RPS27AC (Ubiquitin-ribosomal protein eS31x fusion protein), Arabidopsis thaliana [P59233]

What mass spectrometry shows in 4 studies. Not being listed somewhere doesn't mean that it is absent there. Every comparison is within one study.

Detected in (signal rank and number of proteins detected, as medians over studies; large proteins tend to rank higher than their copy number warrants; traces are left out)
• seed; no. 300 of 1400 (1 study)

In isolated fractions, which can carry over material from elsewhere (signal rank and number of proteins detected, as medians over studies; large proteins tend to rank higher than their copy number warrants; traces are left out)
• hypocotyl, membranes; no. 110 of 910 (1 study)

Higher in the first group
• seeds of Arabidopsis thaliana Col-0 | 48 h vs 26 h after imbibition | 1.7-fold (n=3)

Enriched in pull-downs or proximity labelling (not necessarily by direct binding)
• streptavidin pull-downs from biotin-treated Arabidopsis thaliana seedlings expressing TurboID fusions | RSB-TurboID pull-down vs YFP-TurboID control | 3.8-fold (n=3)

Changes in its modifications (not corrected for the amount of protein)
• K113 ubiquitination (K-ε-GG) (P59233): 10-day-old Arabidopsis thaliana seedlings | dexamethasone (10 µM, 6 h, VND7 induction) vs mock, in VND7-VP16-GR line | 2-fold higher (n=4)